## Culture-supernatant proteins of cellobiose-adapted versus glucose-grown Zymomonas mobilis expressing a Caulobacter β-glucosidase (1 to 195 of 586)

After a long lag, a Zymomonas mobilis ZM4 strain expressing a Caulobacter crescentus GH3 β-glucosidase adapted to grow on cellobiose, and the adapted cells released more β-glucosidase activity into the medium. Cell-free culture medium from cellobiose-adapted cultures was compared with that from glucose-grown cultures of the same strain.

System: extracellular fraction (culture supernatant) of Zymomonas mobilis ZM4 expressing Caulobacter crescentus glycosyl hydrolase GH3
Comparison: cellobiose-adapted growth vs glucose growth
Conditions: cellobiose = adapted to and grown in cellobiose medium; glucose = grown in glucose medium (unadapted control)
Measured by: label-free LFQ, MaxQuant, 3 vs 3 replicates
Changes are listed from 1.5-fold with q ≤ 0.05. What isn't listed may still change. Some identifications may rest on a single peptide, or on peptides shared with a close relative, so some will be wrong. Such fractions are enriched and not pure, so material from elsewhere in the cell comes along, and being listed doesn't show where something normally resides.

Of 1117 proteins tested, 289 were higher and 297 lower in “cellobiose” than in “glucose”.

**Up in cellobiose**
Symbol,Protein,Fold,Replicates agreeing
ZMO1920,Sulfur globule protein,50-fold,3/3
ZMO1186,Lytic transglycosylase catalytic,46-fold,3/3
ZMO1672,Uncharacterized protein,18-fold,3/3
ZMO1576,Short-chain dehydrogenase/reductase SDR,15-fold,3/3
ZMO1344,Aldo/keto reductase,12-fold,3/3
ZMO1754,Aldehyde Dehydrogenase,11-fold,3/3
ZMO1641,DUF4136 domain-containing protein,8.6-fold,3/3
ZMO1373,Uncharacterized protein,6.8-fold,3/3
ZMO0918,Catalase,6.6-fold,3/3
ZMO1033,Cyclopropane-fatty-acyl-phospholipid synthase,6-fold,3/3
ZMO1034,Calcium-binding EF-hand-containing protein,5.6-fold,3/3
ZMO0801,Secretion protein HlyD family protein,5.6-fold,3/3
ZMO1403,Peptidase M23,5.5-fold,3/3
ZMO1859,Carbohydrate-selective porin OprB,5.1-fold,3/3
ZMO0916,Heavy metal transport/detoxification protein,5.1-fold,3/3
ZMO1007,Uncharacterized protein,5-fold,3/3
ZMO1063,"Phage shock protein A, PspA",5-fold,3/3
ZMO0350,ParB-like nuclease,4.8-fold,3/3
adhA,Alcohol dehydrogenase 1,4.6-fold,3/3
ZMO1861,2-nitropropane dioxygenase NPD,4.6-fold,3/3
ZMO1696,Zinc-type alcohol dehydrogenase-like protein,4.5-fold,3/3
ZMO1529,"Efflux transporter, RND family, MFP subunit",4.4-fold,3/3
ZMO1064,Phage shock protein B,4.4-fold,3/3
ZMO0038,,4.3-fold,3/3
ZMO0197,Penicillin-binding protein 1A,4.1-fold,3/3
glf,Glucose facilitated diffusion protein,3.7-fold,3/3
ZMO0112,PepSY domain-containing protein,3.6-fold,3/3
ZMO1054,,3.5-fold,3/3
ZMO0678,Nitroreductase,3.5-fold,3/3
ZMO1211,Pyridine nucleotide-disulfide oxidoreductase dimerization region,3.5-fold,3/3
ZMO1989,Methylated-DNA/protein-cysteine methyltransferase,3.5-fold,3/3
ZMO1305,BMFP domain-containing protein YqiC,3.4-fold,3/3
ZMO0919,diguanylate cyclase,3.4-fold,3/3
uvrA,UvrABC system protein A,3.4-fold,3/3
trpR,NAD(P)H dehydrogenase (quinone),3.4-fold,3/3
ZMO1113,FAD-dependent pyridine nucleotide-disulfide oxidoreductase,3.4-fold,3/3
ZMO1772,"NAD(P)H quinone oxidoreductase, PIG3 family",3.3-fold,3/3
ZMO0847,Carbohydrate-selective porin OprB,3.3-fold,3/3
ZMO0306,Glycosyl transferase group 1,3.3-fold,3/3
ZMO1738,"Two component transcriptional regulator, LytTR family",3.3-fold,3/3
ZMO0354,,3.3-fold,3/3
ZMO0574,DNA 3'-5' helicase,3.2-fold,3/3
ZMO0062,Aldo/keto reductase,3.2-fold,3/3
ZMO1885,NADH:flavin oxidoreductase/NADH oxidase,3.2-fold,3/3
ZMO0282,"Efflux transporter, RND family, MFP subunit",3.2-fold,3/3
aat,Leucyl/phenylalanyl-tRNA--protein transferase,3.1-fold,3/3
ZMO0086,GTP pyrophosphokinase rsh,3.1-fold,3/3
ZMO1385,Toxic anion resistance family protein,3.1-fold,3/3
ZMO0674,Cupin domain-containing protein,3.1-fold,3/3
ZMO1325,Nucleotide-binding protein ZMO1325,3.1-fold,3/3
ZMO1716,Biopolymer transport protein ExbB,3-fold,3/3
ZMO1286,Sorbitol dehydrogenase small subunit,3-fold,3/3
ZMO1984,Aldo/keto reductase,3-fold,3/3
ZMO0753,Glutaredoxin,3-fold,3/3
ZMO0485,Acyl-CoA dehydrogenase domain protein,3-fold,3/3
ZMO1285,Glucose-methanol-choline oxidoreductase,2.9-fold,3/3
ZMO0621,Negative regulator of flagellin synthesis,2.9-fold,3/3
ZMO0144,L-aspartate oxidase,2.9-fold,3/3
ZMO0318,Short-chain dehydrogenase/reductase SDR,2.9-fold,3/3
ZMO1780,Antibiotic biosynthesis monooxygenase,2.9-fold,3/3
ZMO1525,"RND efflux system, outer membrane lipoprotein, NodT family",2.9-fold,3/3
ZMO0976,Mutant aldo/keto reductase,2.9-fold,3/3
ZMO1029,ABC transporter related protein,2.9-fold,3/3
ZMO1331,MscS Mechanosensitive ion channel,2.8-fold,3/3
ZMO1060,Superoxide dismutase,2.8-fold,3/3
ddh,2-hydroxyacid dehydrogenase homolog,2.8-fold,3/3
ZMO1216,histidine kinase,2.8-fold,3/3
ZMO0405,"ATP-dependent Clp protease, ATP-binding subunit clpA",2.7-fold,3/3
ZMO0798,"RND efflux system, outer membrane lipoprotein, NodT family",2.7-fold,3/3
ZMO0161,MotA/TolQ/ExbB proton channel,2.7-fold,3/3
ZMO0435,17 kDa surface antigen,2.7-fold,3/3
ZMO1039,Ribonucleoside-diphosphate reductase,2.7-fold,3/3
ZMO0844,Sporulation domain protein,2.7-fold,3/3
ZMO0882,Methyl-accepting chemotaxis sensory transducer,2.7-fold,3/3
ZMO0998,,2.7-fold,3/3
ZMO1694,TonB-dependent receptor,2.7-fold,3/3
ZMO0740,CsbD family protein,2.7-fold,3/3
ZMO1703,"Ubiquinone biosynthesis hydroxylase, UbiH/UbiF/VisC/COQ6 family",2.7-fold,3/3
ZMO0625,Cobyrinic acid ac-diamide synthase,2.6-fold,3/3
ZMO0143,ABC transporter related protein,2.6-fold,3/3
ZMO1549,BolA family protein,2.6-fold,3/3
ZMO1233,mannose-1-phosphate guanylyltransferase,2.6-fold,3/3
ZMO0019,Heparinase II/III family protein,2.5-fold,3/3
ZMO1956,DNA repair protein RecN,2.5-fold,3/3
ZMO1409,Inositol monophosphatase,2.5-fold,3/3
ZMO0572,"ABC transporter, conserved site",2.5-fold,3/3
ZMO1243,Uncharacterized protein ZMO1243,2.5-fold,3/3
ZMO0075,PhoH-like protein,2.5-fold,3/3
ZMO1171,beta-N-acetylhexosaminidase,2.5-fold,3/3
ZMO0474,,2.5-fold,3/3
ZMO1015,ABC-type transport auxiliary lipoprotein component domain-containing protein,2.5-fold,3/3
ZMO0917,"2-nitropropane dioxygenase, NPD",2.5-fold,3/3

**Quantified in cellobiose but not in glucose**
Gene name,Protein name,Replicates detected
ZMO1062,TonB C-terminal domain-containing protein,3/3
ZMO1372,Short-chain dehydrogenase/reductase SDR,3/3
ZMO0824,Uncharacterized protein,3/3
ZMO0331,Murein endopeptidase K,3/3
ZMO1215,Anti-sigma factor NepR domain-containing protein,3/3
ZMO0915,P-type Cu(+) transporter,3/3

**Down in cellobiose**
Gene,Name,Fold,Replicates agreeing
ZMOp36x09x004,,44-fold,3/3
ZMO1976,Secreted protein,23-fold,3/3
ZMO0252,Major intrinsic protein,13-fold,3/3
ZMO2001,Uncharacterized protein,12-fold,2/2
ZMO1507,,11-fold,3/3
ZMOp36x018,,8.1-fold,2/2
ZMO1788,Uncharacterized protein,7.9-fold,3/3
ZMO0264,Aspartyl protease,7.3-fold,3/3
ZMO0268,Uncharacterized protein,7.3-fold,3/3
ZMO1712,Peptidyl-prolyl cis-trans isomerase,7-fold,3/3
ZMO1248,DUF3617 family protein,6.8-fold,3/3
sacC,Extracellular sucrase,6.5-fold,3/3
folD,Bifunctional protein FolD,6.4-fold,3/3
ZMO1728,Uncharacterized protein,5.8-fold,2/2
ZMO0263,Aspartyl protease,5.7-fold,3/3
ZMO0961,Cytochrome c class I,5.6-fold,2/2
ZMO1451,Purine nucleoside permease,5.2-fold,3/3
ZMO0380,Portal protein,5.1-fold,3/3
ZMO0267,Aspartyl protease,4.8-fold,3/3
ZMO0393,Uncharacterized protein,4.8-fold,2/2
ZMO0265,Uncharacterized protein,4.8-fold,3/3
ZMO0361,Transporter,4.7-fold,3/3
ZMO1710,Signal peptidase I,4.7-fold,3/3
ZMO0793,Uncharacterized protein,4.7-fold,2/2
ZMO0886,DUF192 domain-containing protein,4.7-fold,3/3
ZMO1466,Alpha/beta hydrolase fold protein,4.6-fold,2/2
ZMOp39x018,,4.5-fold,3/3
ZMO0746,SH3-like domain-containing protein,4.4-fold,3/3
ZMO0192,Peptidase M48 Ste24p,4.3-fold,3/3
ZMO0687,Thiamine pyrophosphate protein TPP binding domain protein,4.3-fold,3/3
ZMO0188,TonB-dependent siderophore receptor,4.1-fold,3/3
ZMO0619,Flagella basal body P-ring formation protein FlgA,4-fold,3/3
ZMO0564,Polyprenyl synthetase,4-fold,3/3
ZMO0394,Uncharacterized protein,3.8-fold,2/2
ZMO0269,Uncharacterized protein,3.7-fold,3/3
ZMO0636,Flagellar assembly protein FliH,3.7-fold,3/3
ZMO0270,Uncharacterized protein,3.7-fold,3/3
ilvD,Dihydroxy-acid dehydratase,3.7-fold,3/3
ZMO0276,OstA family protein,3.6-fold,3/3
ZMO1423,Peptidase M16 domain protein,3.6-fold,3/3
rpsQ,Small ribosomal subunit protein uS17,3.6-fold,3/3
ZMO1763,Uncharacterized protein,3.6-fold,3/3
ZMO1068,Preprotein translocase subunit SecD,3.5-fold,3/3
ZMO1167,Peptidase S15,3.4-fold,3/3
ZMO0803,Sporulation domain protein,3.4-fold,3/3
ZMO1568,TonB-dependent receptor,3.4-fold,3/3
ZMO1764,ErfK/YbiS/YcfS/YnhG family protein,3.3-fold,3/3
ZMOp36x012,,3.3-fold,2/2
ZMO0087,Uncharacterized protein,3.2-fold,3/3
ZMO1845,PhnA protein,3.2-fold,3/3
ZMO0400,Uncharacterized protein,3.2-fold,3/3
ZMO1183,TPR repeat-containing protein,3.1-fold,3/3
ZMO1963,Citrate synthase,3.1-fold,3/3
ZMO1294,Sugar isomerase (SIS),3.1-fold,2/2
ZMO0632,,3.1-fold,3/3
gfo,Glucose--fructose oxidoreductase,3-fold,3/3
ZMO1901,Inner membrane protein,3-fold,3/3
ilvC,Ketol-acid reductoisomerase (NADP(+)),3-fold,3/3
ZMO1408,Peptidase S9B dipeptidylpeptidase IV domain protein,2.9-fold,3/3
ZMO1429,"RND efflux system, outer membrane lipoprotein, NodT family",2.9-fold,3/3
ZMO1347,Aromatic amino acid beta-eliminating lyase/threonine aldolase,2.8-fold,3/3
rplJ,Large ribosomal subunit protein uL10,2.8-fold,3/3
ZMO0342,Aminotransferase,2.8-fold,3/3
rplY,Large ribosomal subunit protein bL25,2.8-fold,3/3
ZMO1251,DUF3617 family protein,2.8-fold,3/3
ZMO0488,Lipoprotein,2.8-fold,2/2
ZMO0585,,2.7-fold,3/3
adk,Adenylate kinase,2.7-fold,3/3
ZMO0686,Signal transduction protein,2.7-fold,3/3
ZMO0853,Peptidyl-prolyl cis-trans isomerase,2.7-fold,3/3
rplK,Large ribosomal subunit protein uL11,2.7-fold,3/3
ZMO1271,uroporphyrinogen-III C-methyltransferase,2.6-fold,3/3
ZMO0614,Flagellar basal body rod protein FlgB,2.6-fold,3/3
rplE,Large ribosomal subunit protein uL5,2.6-fold,3/3
ZMO0794,Prolyl oligopeptidase,2.6-fold,3/3
rph,Ribonuclease PH,2.5-fold,3/3
leuB,3-isopropylmalate dehydrogenase,2.5-fold,3/3
ZMO0176,Transketolase,2.5-fold,3/3
ZMO1351,Carboxymethylenebutenolidase,2.5-fold,3/3
ZMO0383,Uncharacterized protein,2.5-fold,3/3
ZMO0971,Adenine deaminase,2.5-fold,3/3
aroC,Chorismate synthase,2.5-fold,3/3
rpmB,Large ribosomal subunit protein bL28,2.5-fold,3/3
ZMO0855,Polyprenyl synthetase,2.5-fold,3/3
infA,Translation initiation factor IF-1,2.5-fold,3/3
ZMO1136,Cytochrome-c peroxidase,2.5-fold,3/3
ZMO0703,Acyl-peptide hydrolase,2.5-fold,3/3
ZMO1043,LemA family protein,2.4-fold,3/3
rplF,Large ribosomal subunit protein uL6,2.4-fold,3/3
ZMOp32x026,,2.4-fold,3/3
ZMO0610,Flagellar basal-body rod protein FlgF,2.4-fold,3/3

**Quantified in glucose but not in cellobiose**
Gene or accession,Protein,Replicates detected
ZMO0031,TonB-dependent receptor,3/3
ZMO2031,,3/3
ZMO0479,Peptidoglycan-binding LysM,3/3
ZMO2023,peptidoglycan lytic exotransglycosylase,3/3
ZMO0026,Sel1 domain protein repeat-containing protein,3/3
ZMO0266,Uncharacterized protein,3/3

A lytic transglycosylase, aldo/keto and short-chain reductases and catalase rise in the medium. Envelope-stress and transport proteins such as phage shock proteins A and B, the OprB porin and an HlyD-family secretion protein rise as well. Aspartyl proteases, a secreted protein (ZMO1976) and the extracellular sucrase fall. Because much supernatant protein comes from lysed cells, differences in cell breakage between cultures can add to the changes.